Title: Protein content of plasma extracellular vesicles from healthy human donors

Extracellular vesicles, mainly microvesicles, were pelleted by centrifugation from the blood plasma of healthy human donors, who served as controls in a study of burn injury. Microvesicles are membrane-bound particles of roughly 0.1 to 1 µm shed from cells such as platelets, red cells and leukocytes.

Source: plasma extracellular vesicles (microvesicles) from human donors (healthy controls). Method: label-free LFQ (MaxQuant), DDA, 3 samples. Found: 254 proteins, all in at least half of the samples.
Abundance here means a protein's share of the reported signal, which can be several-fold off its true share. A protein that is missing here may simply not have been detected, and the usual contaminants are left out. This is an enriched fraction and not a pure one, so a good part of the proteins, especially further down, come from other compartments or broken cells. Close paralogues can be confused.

ALB: 610000 ppm, usual location: secreted; FGA: 48000 ppm, usual location: secreted; FGB: 46000 ppm, usual location: secreted; FGG: 31000 ppm, usual location: secreted; IGKC: 28000 ppm, usual location: secreted and cell membrane; HP: 24000 ppm, usual location: secreted; TF: 24000 ppm, usual location: secreted; APOA1: 17000 ppm, usual location: secreted; IGHG3: 14000 ppm, usual location: secreted and cell membrane; APOC3: 13000 ppm, usual location: secreted; IGHM: 12000 ppm, usual location: secreted and cell membrane; IGHA1: 11000 ppm, usual location: secreted and cell membrane; IGHG1: 8700 ppm, usual location: secreted and cell membrane; A2M: 8300 ppm, usual location: secreted; C3: 7700 ppm, usual location: secreted and cell surface; CLU: 7400 ppm, usual location: secreted and cytoplasm; IGLC3: 7100 ppm, usual location: secreted and cell membrane; APOA4: 7100 ppm, usual location: secreted; SERPINA1: 4200 ppm, usual location: secreted and endoplasmic reticulum; C4A: 4000 ppm, usual location: secreted and synapse; VTN: 3300 ppm, usual location: secreted and extracellular space.
IGHG2: 3100 ppm, usual location: secreted and cell membrane; GC: 3000 ppm, usual location: secreted; HPX: 3000 ppm, usual location: secreted; APOB: 2800 ppm, usual location: cytoplasm and secreted; APOA2: 2700 ppm, usual location: secreted; AHSG: 2700 ppm, usual location: secreted; C4BPA: 2600 ppm, usual location: secreted; KNG1: 2200 ppm, usual location: secreted and extracellular space; HBB: 2000 ppm; CP: 1900 ppm, usual location: secreted; APOE: 1800 ppm, usual location: secreted and extracellular space; ITIH2: 1700 ppm, usual location: secreted; HBA1: 1700 ppm; CFH: 1500 ppm, usual location: secreted; APOC2: 1500 ppm, usual location: secreted; ACTB: 1400 ppm, usual location: cytoplasm and cytoskeleton; IGHG4: 1300 ppm, usual location: secreted and cell membrane; PLG: 1200 ppm, usual location: secreted; CD5L: 1100 ppm, usual location: secreted and cytoplasm; FN1: 1100 ppm, usual location: secreted and extracellular space; CFB: 1100 ppm, usual location: secreted and cell surface.
ORM1: 930 ppm, usual location: secreted; F2: 920 ppm, usual location: secreted and extracellular space; GSN: 890 ppm, usual location: cytoplasm and cytoskeleton; C1R: 860 ppm, usual location: secreted and cell surface; SERPINC1: 860 ppm, usual location: secreted and extracellular space; C1S: 860 ppm, usual location: secreted and cell surface; APOH: 800 ppm, usual location: secreted; ITIH4: 770 ppm, usual location: secreted; A1BG: 740 ppm, usual location: secreted; HRG: 630 ppm, usual location: secreted; HPR: 610 ppm, usual location: secreted; C1QB: 550 ppm, usual location: secreted and cell surface; LPA: 540 ppm; JCHAIN: 510 ppm, usual location: secreted; SAA4: 510 ppm, usual location: secreted; C1QC: 470 ppm, usual location: secreted and cell surface; SERPINA3: 440 ppm, usual location: secreted; TTR: 420 ppm, usual location: secreted and cytoplasm; ITIH1: 400 ppm, usual location: secreted; IGKV2D-40/IGKV2-40/IGKV2D-28/…: 390 ppm, usual location: secreted and cell membrane; LBP: 380 ppm, usual location: secreted and cytoplasmic granule membrane.
APOD: 380 ppm, usual location: secreted; SAA2: 340 ppm, seen in 2 of 3, usual location: secreted; IGKV3-20: 300 ppm, usual location: secreted and cell membrane; APOL1: 270 ppm, usual location: secreted; PGLYRP2: 270 ppm, usual location: secreted and membrane; IGLL5/IGLC1: 260 ppm, usual location: secreted; IGHV3-74: 250 ppm, usual location: secreted and cell membrane; AZGP1: 250 ppm, usual location: secreted; SAA1: 240 ppm, usual location: secreted; PON1: 230 ppm, usual location: secreted and extracellular space; IGHV3-15: 230 ppm, usual location: secreted and cell membrane; RBP4: 220 ppm, usual location: secreted; ITGA2B: 200 ppm, usual location: membrane; IGKV3-15/IGKV3D-7: 200 ppm, usual location: secreted and cell membrane; PROS1: 180 ppm, usual location: secreted; C9: 180 ppm, usual location: secreted and target cell membrane; AMBP: 180 ppm, usual location: secreted and endoplasmic reticulum; C1QA: 170 ppm, usual location: secreted and cell surface; APOM: 170 ppm, usual location: secreted; FLNA: 170 ppm, usual location: cytoplasm and cell cortex; ITGB3: 160 ppm, usual location: cell membrane and cell projection.
IGKV3-11/IGKV3D-11: 150 ppm, seen in 2 of 3, usual location: secreted and cell membrane; ORM2: 150 ppm, usual location: secreted; TLN1: 150 ppm, usual location: cell projection and ruffle membrane; LRG1: 140 ppm, usual location: secreted; VWF: 140 ppm, usual location: secreted and extracellular space; IGHV3-30-3/IGHV3-33/IGHV3-53/…: 120 ppm, usual location: secreted and cell membrane; SERPINF2: 120 ppm, usual location: secreted; IGKV1-8/IGKV1-9: 99 ppm, usual location: secreted and cell membrane; IGKV2-30/IGKV2D-30: 91 ppm, usual location: secreted and cell membrane; PRDX2: 89 ppm, usual location: cytoplasm; IGLV3-21/IGLV3-9: 88 ppm, usual location: secreted and cell membrane; HABP2: 86 ppm, usual location: secreted; CFI: 85 ppm, usual location: secreted and extracellular space; C5: 85 ppm, usual location: secreted and target cell membrane; MSN: 82 ppm, usual location: cell membrane and cytoplasm; SERPIND1: 81 ppm; AGT: 79 ppm, usual location: secreted; KLKB1: 76 ppm, usual location: secreted; AFM: 72 ppm, usual location: secreted; YWHAZ: 71 ppm, usual location: cytoplasm and melanosome; APOC4: 71 ppm, usual location: secreted.
PPIA: 70 ppm, usual location: cytoplasm and secreted; C6: 70 ppm, usual location: secreted and target cell membrane; SLC4A1: 65 ppm, usual location: cell membrane and basolateral cell membrane; C8A: 62 ppm, usual location: secreted and target cell membrane; F12: 62 ppm, usual location: secreted; MGP: 61 ppm, seen in 2 of 3, usual location: secreted; IGKV4-1: 55 ppm, usual location: secreted and cell membrane; RAP1B/RAP1BL: 54 ppm, usual location: cell membrane and cytoplasm; IGHA2: 53 ppm, usual location: secreted and cell membrane; CFHR1: 51 ppm, usual location: secreted; STOM: 51 ppm, usual location: cell membrane and cytoplasm; MYH9: 49 ppm, usual location: cytoplasm and cytoskeleton; C4BPB: 48 ppm, usual location: secreted; IGLV1-47: 46 ppm, usual location: secreted and cell membrane; TPM4: 45 ppm, usual location: cytoplasm and cytoskeleton; FERMT3: 44 ppm, usual location: cell projection and podosome; IGLV2-11: 41 ppm, usual location: secreted and cell membrane; IGLV3-10: 39 ppm, usual location: secreted and cell membrane; IGHV1-18: 38 ppm, usual location: secreted and cell membrane; SERPING1: 37 ppm, seen in 2 of 3, usual location: secreted; S100A9: 37 ppm, usual location: secreted and cytoplasm.
PPBP: 36 ppm, usual location: secreted; SERPINF1: 36 ppm, usual location: secreted and melanosome; ITIH3: 36 ppm, usual location: secreted; TFRC: 36 ppm, usual location: cell membrane and melanosome; C7: 34 ppm, usual location: secreted and target cell membrane; IGLV1-40: 34 ppm, usual location: secreted and cell membrane; IGLV4-69: 33 ppm, usual location: secreted and cell membrane; ACTA1/ACTC1/ACTG2/…: 33 ppm, usual location: cytoplasm and cytoskeleton; CLEC3B: 32 ppm, usual location: secreted; C8G: 31 ppm, usual location: secreted and target cell membrane; DSP: 30 ppm, usual location: cell junction and desmosome; IGLV2-14: 30 ppm, usual location: secreted and cell membrane; C4B: 29 ppm, usual location: secreted and synapse; CETP: 29 ppm, usual location: secreted; HLA-B: 29 ppm, usual location: cell membrane and endoplasmic reticulum; IGHV3-23: 28 ppm, usual location: secreted and cell membrane; FCN3: 27 ppm, usual location: secreted; IGKV1-5: 25 ppm, usual location: secreted and cell membrane; IGLV8-61: 25 ppm, seen in 2 of 3, usual location: secreted and cell membrane; C8B: 24 ppm, usual location: secreted and target cell membrane; GP1BB: 24 ppm, usual location: membrane.
FBLN1: 24 ppm, usual location: secreted and extracellular space; APOC1: 23 ppm, usual location: secreted; IGHV4-59/IGHV4-38-2/IGHV4-30-4/…: 22 ppm, usual location: secreted and cell membrane; LUM: 22 ppm, usual location: secreted and extracellular space; IGLC2: 22 ppm, seen in 2 of 3, usual location: secreted and cell membrane; CFL1: 22 ppm, usual location: nucleus and cytoplasm; C2: 22 ppm, usual location: secreted and cell surface; ACTG1: 21 ppm, usual location: cytoplasm and cytoskeleton; F13B: 21 ppm, usual location: secreted; ALDOA: 21 ppm, usual location: cytoplasm and myofibril; VCL: 21 ppm, usual location: cell membrane and cell junction; F5: 21 ppm, usual location: secreted; SERPINA6: 20 ppm, seen in 2 of 3, usual location: secreted; IGLV3-19: 20 ppm, seen in 2 of 3, usual location: secreted and cell membrane; B2M: 19 ppm, usual location: secreted and cell surface; PFN1: 17 ppm, usual location: cytoplasm and cytoskeleton; ECM1: 17 ppm, usual location: secreted and extracellular space; IGHV3-72: 17 ppm, usual location: secreted and cell membrane; IGLV7-46/IGLV7-43: 17 ppm, seen in 2 of 3, usual location: secreted and cell membrane; GAPDH: 17 ppm, usual location: cytoplasm and cytosol; CFHR4: 16 ppm, seen in 2 of 3, usual location: secreted.
CLIC1: 16 ppm, usual location: nucleus and cytoplasm; GNAI2: 16 ppm, usual location: cytoplasm and cytoskeleton; CPN1: 16 ppm, usual location: secreted and extracellular space; PKM: 16 ppm, usual location: cytoplasm and nucleus; GP9: 16 ppm, usual location: membrane; APOA5: 16 ppm, usual location: secreted and early endosome; MYL6: 16 ppm; S100A8: 15 ppm, seen in 2 of 3, usual location: secreted and cytoplasm; CFP: 15 ppm, usual location: secreted; CPB2: 15 ppm, usual location: secreted; SLC2A1: 15 ppm, usual location: cell membrane and melanosome; IGHV3-7/IGHV3-48/IGHV3-11/…: 15 ppm, usual location: secreted and cell membrane; CD9: 15 ppm, usual location: cell membrane and membrane; IGHV5-10-1/IGHV5-51: 14 ppm, usual location: secreted and cell membrane; F10: 14 ppm, usual location: secreted; LCAT: 14 ppm, usual location: secreted; IGKV1D-39/IGKV1-39: 13 ppm, usual location: secreted and cell membrane; CPN2: 13 ppm, usual location: secreted; HSPA8: 13 ppm, seen in 2 of 3, usual location: cytoplasm and melanosome; IGHV1-2: 12 ppm, usual location: secreted and cell membrane; IGHV3-9: 12 ppm, seen in 2 of 3, usual location: secreted and cell membrane.
IGKV1-17: 12 ppm, usual location: secreted and cell membrane; APCS: 11 ppm, seen in 2 of 3, usual location: secreted; IGKV2-24: 10 ppm, seen in 2 of 3, usual location: secreted and cell membrane; CAMP: 10 ppm, usual location: secreted and vesicle; CD14: 9.7 ppm, usual location: cell membrane and secreted; FCGR3B/FCGR3A: 9.6 ppm, usual location: cell membrane and secreted; GNB1: 9.1 ppm; DEFA3/DEFA1: 9 ppm, seen in 2 of 3, usual location: secreted; TUBB/TUBB2B/TUBB2A/…: 9 ppm, seen in 2 of 3, usual location: cytoplasm and cytoskeleton; IGLC7: 9 ppm, seen in 2 of 3, usual location: secreted and cell membrane; JUP: 8.8 ppm, usual location: cell junction and adherens junction; IGFALS: 8.6 ppm, seen in 2 of 3, usual location: secreted and extracellular space; IGHD: 8.5 ppm, usual location: secreted and cell membrane; FETUB: 7.8 ppm, usual location: secreted; KRTDAP: 7 ppm, seen in 2 of 3, usual location: secreted; GP1BA: 6.8 ppm, usual location: membrane; TUBA1C/TUBA1A/TUBA1B/…: 6.6 ppm, usual location: cytoplasm and cytoskeleton; SELENOP: 6.6 ppm, seen in 2 of 3, usual location: secreted; TMSB4X: 6.4 ppm, seen in 2 of 3, usual location: cytoplasm and cytoskeleton; YWHAE: 6.3 ppm, seen in 2 of 3, usual location: nucleus and cytoplasm; IGFBP2: 6.2 ppm, seen in 2 of 3, usual location: secreted.
BTD: 6.2 ppm, usual location: secreted and extracellular space; PRAP1: 6.1 ppm, seen in 2 of 3, usual location: secreted and endoplasmic reticulum; PTPRC: 6.1 ppm, usual location: cell membrane and membrane raft; TAGLN2: 5.9 ppm, seen in 2 of 3; CD44: 5.8 ppm, usual location: cell membrane and cell projection; SFN: 5.8 ppm, usual location: cytoplasm and nucleus; SH3BGRL3: 5.7 ppm, seen in 2 of 3, usual location: cytoplasm and cytosol; GPLD1: 5.7 ppm, seen in 2 of 3, usual location: secreted; HLA-A: 5.7 ppm, usual location: cell membrane and endoplasmic reticulum; GNB2: 5.5 ppm, usual location: cytoplasm and perinuclear region; IGHV3-49: 5.3 ppm, seen in 2 of 3, usual location: secreted and cell membrane; IGKV6D-21: 5.3 ppm, seen in 2 of 3, usual location: secreted and cell membrane; IGFBP3: 5.3 ppm, seen in 2 of 3, usual location: secreted and nucleus; UBA52/RPS27A/UBB/…: 5.2 ppm, seen in 2 of 3, usual location: cytoplasm and nucleus; CDC42: 5.2 ppm, usual location: cell membrane and cytoplasm; THBS1: 5.1 ppm, seen in 2 of 3, usual location: secreted and cell surface; LDHB: 5.1 ppm, seen in 2 of 3, usual location: cytoplasm and mitochondrion; CAT: 4.9 ppm, seen in 2 of 3, usual location: peroxisome; TUBB1: 4.9 ppm, seen in 2 of 3, usual location: cytoplasm and cytoskeleton; ITGB1: 4.7 ppm, usual location: cell membrane and cell projection; IGLV4-60: 4.5 ppm, seen in 2 of 3, usual location: secreted and cell membrane.
RAC1: 4.4 ppm, usual location: cell membrane and melanosome; MASP1: 4.3 ppm, seen in 2 of 3, usual location: secreted; IGLV1-51: 4.3 ppm, seen in 2 of 3, usual location: secreted and cell membrane; LGALS3BP: 4.1 ppm, seen in 2 of 3, usual location: secreted and extracellular space; EZR: 4 ppm, seen in 2 of 3, usual location: apical cell membrane and cell projection; ENO1: 3.9 ppm, usual location: cytoplasm and cell membrane; PRDX1: 3.9 ppm, usual location: cytoplasm and melanosome; TPI1: 3.8 ppm, seen in 2 of 3, usual location: cytoplasm; C1RL: 3.7 ppm, usual location: secreted; APOF: 3.6 ppm, seen in 2 of 3, usual location: secreted; HBD: 3.1 ppm, seen in 2 of 3; YWHAB: 3 ppm, usual location: cytoplasm and melanosome; YWHAG: 2.9 ppm, seen in 2 of 3, usual location: cytoplasm and cytosol; ANXA2/ANXA2P2: 2.5 ppm, seen in 2 of 3, usual location: secreted and extracellular space; PRG4: 2.4 ppm, seen in 2 of 3, usual location: secreted; MST1: 2.1 ppm, seen in 2 of 3, usual location: secreted; BASP1: 2 ppm, seen in 2 of 3, usual location: cell membrane and cell projection; MIF: 1.9 ppm, seen in 2 of 3, usual location: secreted and cytoplasm; RALB/RALA: 1.5 ppm, usual location: cell membrane and midbody; NHERF1: 1.5 ppm, seen in 2 of 3, usual location: cytoplasm and apical cell membrane; CD36: 1.3 ppm, seen in 2 of 3, usual location: cell membrane and membrane raft.
SRC: 1.2 ppm, seen in 2 of 3, usual location: cell membrane and mitochondrion; ACTN1: 0.82 ppm, seen in 2 of 3, usual location: cytoplasm and cytoskeleton.

The most abundant proteins are classic plasma proteins: albumin, the three fibrinogen chains, immunoglobulins, haptoglobin, transferrin and apolipoproteins. This is typical of vesicle pellets spun from plasma, which carry along abundant soluble and lipoprotein-associated proteins. Proteins more typical of vesicles and blood cells, such as filamin-A, moesin, platelet glycoprotein Ib beta and the glucose transporter GLUT1, are present but far less abundant.